Cecal metabolites in antibiotic-treated mice 12 hours after Clostridioides difficile challenge compared with before challenge

Mice pretreated with cefoperazone, which depletes the gut microbiota, were compared just before and 12 hours after oral challenge with C. difficile VPI 10463 spores. At this early point the bacterium is beginning to germinate and colonize the cecum. C. difficile ferments amino acids in coupled Stickland reactions; reducing proline in this way yields 5-aminovalerate.

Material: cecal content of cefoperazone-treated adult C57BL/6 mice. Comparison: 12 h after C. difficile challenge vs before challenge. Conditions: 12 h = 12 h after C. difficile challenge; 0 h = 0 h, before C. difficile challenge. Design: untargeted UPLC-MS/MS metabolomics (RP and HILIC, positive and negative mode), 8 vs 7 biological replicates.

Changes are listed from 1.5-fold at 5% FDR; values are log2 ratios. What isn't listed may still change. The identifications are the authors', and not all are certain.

Of 622 compounds tested, 5 were higher and 11 lower in “12 h” than in “0 h”.

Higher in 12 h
{"metabolite": "5-Aminovaleric acid", "log2 ratio": "+4.7", "replicates agreeing": "8/8"}
{"metabolite": "Fumaric acid", "log2 ratio": "+3.3", "replicates agreeing": "8/8"}
{"metabolite": "2-Hydroxybutyric acid or 2-Hydroxyisobutyric acid", "log2 ratio": "+1.1", "replicates agreeing": "8/8"}
{"metabolite": "2-Aminobutyric acid", "log2 ratio": "+1.1", "replicates agreeing": "8/8"}
{"metabolite": "Salicylic acid", "log2 ratio": "+0.8", "replicates agreeing": "8/8"}

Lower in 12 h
{"name": "3-Hydroxybutyric acid", "log2 ratio": -2.4, "replicates agreeing": "8/8"}
{"name": "CAR 18:2", "log2 ratio": -1.6, "replicates agreeing": "8/8"}
{"name": "LPC 18:0", "log2 ratio": -1.4, "replicates agreeing": "8/8"}
{"name": "LPE 18:0", "log2 ratio": -1.4, "replicates agreeing": "8/8"}
{"name": "Sphinganine", "log2 ratio": -1.2, "replicates agreeing": "8/8"}
{"name": "CAR 18:0", "log2 ratio": -1.1, "replicates agreeing": "8/8"}
{"name": "LPC 18:1", "log2 ratio": -1.0, "replicates agreeing": "8/8"}
{"name": "LPC 18:3", "log2 ratio": -0.9, "replicates agreeing": "8/8"}
{"name": "LPC 16:0", "log2 ratio": -0.9, "replicates agreeing": "8/8"}
{"name": "Threonine", "log2 ratio": -0.9, "replicates agreeing": "7/8"}
{"name": "N-Monomethylarginine", "log2 ratio": -0.6, "replicates agreeing": "8/8"}

The strongest rise is in 5-aminovaleric acid, consistent with early proline reduction by the pathogen, and threonine is modestly lower. Several lysophospholipids and long-chain acylcarnitines are lower. Because cefoperazone leaves some bacteria in place, the remaining microbiota and the host may also contribute to these shifts.